Homo sapiens PHB1 (Prohibitin 1) [P35232] (entries 1 to 251 of 1257)

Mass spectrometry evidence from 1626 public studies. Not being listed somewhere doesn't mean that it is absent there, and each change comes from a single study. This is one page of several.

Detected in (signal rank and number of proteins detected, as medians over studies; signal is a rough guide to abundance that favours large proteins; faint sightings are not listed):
* anterior lens capsule  #27 of 5500 (1 study)
* IMR-90 cells  #34 of 7500 (1 study)
* Flp-In T-REx 293 cells  #42 of 8300 (1 study)
* jejunal enteroids  #38 of 6700 (1 study)
* PEO1 cells  #45 of 6300 (1 study)
* H1299 cells  #55 of 7300 (3 studies, 45 to 57)
* TT cells  #61 of 8100 (1 study)
* MKN45 cells  #37 of 2400 (1 study)
* jejunal enterocytes  #59 of 6200 (1 study)
* SU.86.86 cells  #69 of 7900 (1 study)
* MKL-1 cells (Homo sapiens with Merkel cell polyomavirus)  #49 of 3900 (1 study)
* jejunal mucosa  #64 of 6400 (1 study)
* occipital artery  #52 of 4200 (1 study)
* NUGC-4 cells  #39 of 2300 (1 study)
* temporal artery  #54 of 4200 (1 study)
* exocrine pancreas parenchyma  #42 of 2500 (1 study)
* cultured cancer cells  #78 of 8300 (1 study)
* NCI-H23 cells  #65 of 5400 (2 studies, 36 to 94)
* Expi293F cells  #52 of 3400 (1 study)
* ME-1 cells  #68 of 5800 (1 study)
* PLB-985 cells  #70 of 5900 (1 study)
* KM12SM cells  #75 of 6700 (1 study)
* LPS141 cells  #75 of 6600 (1 study)
* RH36 cells  #61 of 4300 (1 study)
* MD55A3 cells  #82 of 7700 (1 study)
* 1411H cells  #43 of 2100 (1 study)
* KCNR cells  #94 of 8700 (1 study)
* organotypic epidermis  #83 of 6700 (1 study)
* H4 cells  #73 of 5100 (1 study)
* JHOC-5 cells  #86 of 6900 (2 studies, 47 to 120)
* prostate cancer organoids  #88 of 7100 (1 study)
* SK-MEL-2 cells  #86 of 6600 (1 study)
* KYSE-270 cells  #97 of 8300 (1 study)
* CHLA-266 cells  #56 of 2700 (1 study)
* SW480 cells  #87 of 6500 (9 studies, middle half 79 to 180)
* hippocampal graft (Homo sapiens with Mus musculus)  #96 of 7600 (1 study)
* RD cells  #97 of 7700 (2 studies, 49 to 140)
* KM12C cells  #92 of 6800 (1 study)
* Caco-2 cells  #76 of 4500 (7 studies, 47 to 2400)
* iPSC-derived cardiac cells  #94 of 6800 (1 study)
* LNCaP cells  #83 of 5000 (8 studies, middle half 70 to 110)
* MAST109 cells  #110 of 8700 (1 study)
* HEK293A cells  #78 of 4400 (1 study)
* SD-1 cells  #90 of 5700 (1 study)
* colon goblet cells  #100 of 6800 (1 study)
* A431 cells  #96 of 6200 (4 studies, 53 to 250)
* HEL92.1.7 cells  #95 of 5800 (1 study)
* pancreatic duct-like organoids  #81 of 4200 (1 study)
* pluripotent stem cells  #94 of 5600 (1 study)
* LS1034 cells  #110 of 7900 (1 study)
* ChiPS4 cells  #78 of 3900 (1 study)
* astrocytes (Homo sapiens with Human immunodeficiency virus 1 with Severe acute respiratory syndrome coronavirus 2)  #94 of 5600 (1 study)
* SW1463 cells  #120 of 8600 (1 study)
* patient-derived glioblastoma cells  #82 of 4100 (1 study)
* Mast97 cells  #120 of 8700 (1 study)
* medulloblastoma tumor  #120 of 8300 (1 study)
* ML-2 cells  #98 of 5800 (1 study)
* JeKo-1 cells  #96 of 5500 (1 study)
* N/TERT-1 keratinocytes  #110 of 6900 (1 study)
* HD-MB03 cells  #87 of 4300 (2 studies, 67 to 110)
* primary hepatocytes  #93 of 4900 (3 studies, 84 to 210)
* chronic lymphocytic leukemia cells  #82 of 3800 (3 studies, 43 to 110)
* rectal cancer  #84 of 4000 (1 study)
* PL-21 cells  #100 of 5700 (1 study)
* prostate cancer cells  #92 of 4500 (4 studies, 8 to 190)
* pancreatic cancer cells  #110 of 6300 (3 studies, 44 to 1400)
* enteroids  #110 of 6300 (1 study)
* differentiated neural progenitor cells  #110 of 5900 (1 study)
* CaOV3 cells  #99 of 5000 (1 study)
* Purkinje cells  #82 of 3400 (1 study)
* VL-17A cells  #110 of 6100 (1 study)
* BT12 cells  #69 of 2400 (1 study)
* gingival epithelial cells  #48 of 1100 (1 study)
* SIG-M5 cells  #110 of 5800 (1 study)
* proximal tubular epithelial cells  #110 of 6400 (1 study)
* H441 cells  #120 of 7600 (3 studies, 110 to 130)
* SW620 cells  #100 of 5000 (6 studies, 58 to 190)
* SK-N-SH cells  #83 of 3300 (1 study)
* PSN1 cells  #140 of 8900 (1 study)
* LS180 cells  #150 of 11000 (1 study)
* neural stem cells  #140 of 8400 (2 studies, 100 to 170)
* transplanted colon organoids  #100 of 4700 (1 study)
* T-REx-293 cells  #130 of 7100 (2 studies, 110 to 150)
* mobilized peripheral blood CD34+ cells  #140 of 8300 (1 study)
* kidney tubules  #110 of 5000 (1 study)
* astrocytes (Homo sapiens with Severe acute respiratory syndrome coronavirus 2)  #120 of 5600 (1 study)
* ovarian tumor  #130 of 7300 (3 studies, 84 to 300)
* leukemic stem/progenitor cells  #140 of 7800 (1 study)
* NCI-H2030 cells  #120 of 5600 (2 studies, 100 to 130)
* bladder cancer cell lines  #110 of 4900 (1 study)
* gastric tumor tissue  #61 of 1500 (1 study)
* VCaP cells  #130 of 6300 (2 studies, 82 to 170)
* temporal cortex  #110 of 4800 (2 studies, 92 to 130)
* amniotic fluid cells  #85 of 2700 (1 study)
* OVSAHO cells  #120 of 5000 (1 study)
* KM12 cells  #120 of 5500 (2 studies, 45 to 200)
* EBC-1 cells  #120 of 5000 (2 studies, 70 to 160)
* LGG275 astrocytoma cells  #120 of 5300 (1 study)
* colorectal adenoma  #120 of 5200 (2 studies, 86 to 150)
* small intestine epithelium  #50 of 890 (1 study)
* iPSC-derived podocytes  #99 of 3400 (1 study)
* RPMI-8226 cells  #120 of 4900 (3 studies, 81 to 420)
* patient-derived tumoroids  #140 of 6600 (1 study)
* NT2-D1 cells  #120 of 4800 (1 study)
* HSMM-C3 cells  #110 of 4100 (1 study)
* liver sinusoidal endothelial cells  #140 of 6800 (1 study)
* medulloblastoma  #150 of 7700 (2 studies, 110 to 200)
* CD4+ CAR-T cells  #120 of 5100 (1 study)
* HSC-6 cells  #100 of 3200 (1 study)
* HEK293 Flp-In cells  #160 of 8400 (1 study)
* SeAx cells  #100 of 3500 (1 study)
* right ventricle myocardium  #91 of 2600 (1 study)
* OMM2.3 cells  #100 of 3300 (1 study)
* CA1 region of hippocampus  #130 of 5300 (1 study)
* U-87 MG cells  #130 of 5200 (4 studies, 100 to 1600)
* KG-1 cells  #140 of 6000 (1 study)
* IGROV1 cells  #130 of 5200 (1 study)
* SF188 cells  #95 of 2800 (1 study)
* COR-L24 cells  #170 of 8500 (1 study)
* SK-N-SH cells (Homo sapiens with Japanese encephalitis virus)  #100 of 3200 (1 study)
* Flp-In 293 cells  #160 of 7700 (1 study)
* UT-7 cells  #140 of 5900 (1 study)
* 22Rv1 cells  #130 of 5100 (9 studies, middle half 110 to 390)
* hepatic stellate cells  #150 of 6400 (1 study)
* Huh7 cells (Homo sapiens with MERS coronavirus)  #150 of 6900 (1 study)
* SCaBER cells  #140 of 5400 (1 study)
* A549 cells (Homo sapiens with Human adenovirus C serotype 5)  #140 of 5600 (1 study)
* AML blasts  #140 of 5800 (2 studies, 100 to 180)
* MEG-01 cells  #160 of 7300 (2 studies, 120 to 210)
* H4 neuroglioma cells  #110 of 3500 (1 study)
* adrenal gland  #150 of 6300 (3 studies, 58 to 240)
* HEK293T cells (Homo sapiens with Severe acute respiratory syndrome coronavirus 2)  #140 of 5200 (1 study)
* intestinal epithelial cell monolayers  #140 of 5500 (1 study)
* brainstem organoids  #100 of 3000 (1 study)
* QBI-293 cells  #160 of 7000 (1 study)
* Panc 10.05 cells  #140 of 5500 (1 study)
* HepG2 cells  #150 of 6000 (20 studies, middle half 100 to 240)
* HCT116 cells  #140 of 5100 (34 studies, middle half 97 to 210)
* IMR-32 cells  #110 of 3200 (1 study)
* Huh7 xenograft tumor (Homo sapiens with Mus musculus)  #130 of 4400 (1 study)
* SK-N-SH cells (Homo sapiens with West Nile virus)  #110 of 3200 (1 study)
* A2780 cells  #150 of 6100 (4 studies, 86 to 190)
* 451Lu cells  #120 of 4000 (1 study)
* placenta barrier model  #170 of 7000 (1 study)
* gastric cancer cell lines  #170 of 7500 (1 study)
* T24 cells  #110 of 3000 (3 studies, 90 to 130)
* AML cells  #160 of 6000 (3 studies, 96 to 450)
* SET-2 cells  #150 of 5900 (1 study)
* MIA PaCa-2 cells  #140 of 5200 (12 studies, middle half 67 to 240)
* OV231 cells  #170 of 7200 (1 study)
* OVCAR-3 cells  #170 of 7300 (3 studies, 170 to 240)
* HFE145 cells  #99 of 2400 (1 study)
* Ewing sarcoma cells  #170 of 7300 (1 study)
* HMC3 cells  #180 of 8100 (2 studies, 91 to 280)
* tumor pericytes  #150 of 5600 (1 study)
* iPSC-derived endothelial cells  #170 of 6700 (1 study)
* induced neurons  #160 of 5900 (5 studies, 87 to 530)
* 2102Ep cells  #120 of 3200 (1 study)
* skin tumor  #120 of 3500 (2 studies, 60 to 190)
* iPSC-derived myoblasts  #160 of 5700 (1 study)
* A375R cells  #160 of 5600 (1 study)
* EOL-1 cells  #160 of 5900 (1 study)
* entorhinal cortex  #150 of 4800 (1 study)
* SK-N-BE(2) cells  #170 of 6600 (2 studies, 160 to 190)
* ES-2 cells  #150 of 4800 (1 study)
* intervertebral disc (Homo sapiens with Mycobacterium tuberculosis)  #80 of 1400 (1 study)
* SK-HEP-1 cells  #130 of 3600 (1 study)
* thyroid gland  #140 of 4000 (3 studies, 85 to 160)
* breast cell lines  #100 of 2300 (1 study)
* A375 cells  #160 of 5600 (14 studies, middle half 130 to 230)
* HBLAK cells  #110 of 2400 (1 study)
* trophectoderm-like cells  #200 of 8600 (1 study)
* SUM159PT cells  #160 of 5600 (6 studies, 73 to 610)
* RS4;11 cells  #170 of 5800 (1 study)
* intrahepatic cholangiocarcinoma cell lines  #110 of 2700 (1 study)
* iPSC-derived midbrain dopaminergic neurons  #180 of 6800 (2 studies)
* hCMEC/D3 cells  #160 of 5500 (2 studies)
* NCI-H292 cells  #99 of 2000 (1 study)
* HK-2 cells  #150 of 4600 (2 studies, 120 to 180)
* induced pluripotent stem cells  #180 of 7000 (20 studies, middle half 130 to 240)
* NIH:OVCAR-3 cells  #160 of 4900 (1 study)
* U251 cells  #160 of 5400 (3 studies, 92 to 250)
* HEK293 cells  #160 of 5200 (53 studies, middle half 100 to 220)
* SaOS-2 cells  #190 of 7000 (1 study)
* KG-1a cells  #170 of 6000 (1 study)
* Ramos cells  #150 of 4500 (5 studies, 120 to 540)
* endothelial colony forming cells  #210 of 8300 (1 study)
* SKM-1 cells  #180 of 6000 (1 study)
* CuFi-5 cells  #140 of 3700 (1 study)
* OPM-2 cells  #200 of 8100 (1 study)
* SCC-25 cells  #130 of 3300 (1 study)
* HT-29 cells  #190 of 7100 (6 studies, 100 to 720)
* cholangiocytes  #200 of 7500 (1 study)
* Huh7 cells  #190 of 6500 (14 studies, middle half 120 to 240)
* iPSC-derived midbrain progenitor cells  #190 of 6700 (1 study)
* LX-2 cells  #200 of 7300 (2 studies, 110 to 290)
* giant cell tumor of bone cells  #190 of 7000 (1 study)
* epithelium overlying fibroblastic foci  #120 of 2500 (1 study)
* NT2 cells  #180 of 6100 (2 studies, 140 to 220)
* GAMG cells  #200 of 7000 (2 studies, 180 to 210)
* VM-Cub-1 cells  #120 of 2400 (1 study)
* MM.1S cells  #180 of 5600 (8 studies, middle half 130 to 240)
* EA.hy926 cells  #210 of 7900 (2 studies, 91 to 330)
* A431/CCKBR cells  #140 of 3500 (1 study)
* sensorimotor cortex  #130 of 3200 (1 study)
* bone marrow leukemic blasts  #110 of 2200 (1 study)
* pancreatic stellate cells  #150 of 4200 (1 study)
* iPSC-derived cardiomyocytes  #160 of 4600 (8 studies, middle half 130 to 190)
* OSU-CLL cells  #69 of 840 (1 study)
* MDA-MB-435 cells  #110 of 2000 (1 study)
* left ventricle myocardium  #120 of 2700 (3 studies, 84 to 140)
* HEL cells  #180 of 5500 (1 study)
* HEK293T cells  #170 of 5300 (45 studies, middle half 120 to 270)
* LS174T cells  #170 of 4700 (2 studies, 120 to 210)
* A549 cells  #190 of 6100 (32 studies, middle half 160 to 320)
* A549 cells (Homo sapiens with Influenza A virus)  #210 of 7100 (4 studies, 180 to 260)
* memory T cells  #180 of 5500 (1 study)
* peripheral blood leukemia cells  #180 of 5600 (3 studies, 170 to 200)
* UPMD2 cells  #140 of 3200 (1 study)
* osteosarcoma cells  #210 of 7100 (1 study)
* BE(2)-C cells  #180 of 5400 (2 studies, 86 to 280)
* C3A cells  #140 of 3400 (1 study)
* diffuse intrinsic pontine glioma cells  #130 of 2600 (1 study)
* middle temporal gyrus  #140 of 3200 (1 study)
* stem cell-derived cerebral organoids  #190 of 5600 (1 study)
* brain microvascular endothelial cells  #190 of 5900 (2 studies, 160 to 220)
* MFM223 and MDA-MB-231 cells  #210 of 6900 (1 study)
* Hep3B2.1-7 cells  #200 of 6600 (1 study)
* hepatocytes  #150 of 3500 (7 studies, 72 to 180)
* iPS cells  #150 of 3400 (5 studies, 110 to 200)
* OCI-AML5 cells  #200 of 5900 (1 study)
* granulosa cells  #160 of 4000 (4 studies, 120 to 240)
* hepatocyte-like cells  #150 of 3300 (1 study)
* brown adipocytes  #140 of 3100 (1 study)
* Merkel cell carcinoma xenograft tumor (Homo sapiens with Mus musculus)  #270 of 11000 (1 study)
* SH-SY5Y cells  #220 of 7100 (16 studies, middle half 150 to 270)
* U2OS cells  #180 of 4800 (20 studies, middle half 100 to 290)
* small airway  #130 of 2600 (1 study)
* liver endothelial cells  #240 of 8400 (1 study)
* K562 cells  #200 of 5800 (23 studies, middle half 160 to 320)
* cortical neurons  #120 of 2200 (1 study)
* pancreatic ductal adenocarcinoma xenograft (Homo sapiens with Mus musculus)  #140 of 2800 (1 study)
* MelJuSo cells  #190 of 5000 (2 studies, 160 to 210)
* Calu-3 cells  #230 of 7400 (2 studies, 210 to 240)
* skin organoid epidermis  #220 of 7100 (1 study)
* RKO cells  #190 of 5200 (9 studies, middle half 150 to 280)
* cortical organoids  #180 of 4800 (5 studies, 99 to 470)
* SK-N-BE(2) cells (Homo sapiens with Human alphaherpesvirus 3)  #200 of 5600 (1 study)
* brain endothelial cells  #240 of 8500 (1 study)
* UPMM3 cells  #150 of 3200 (1 study)
* left ventricle  #190 of 5000 (5 studies, 130 to 430)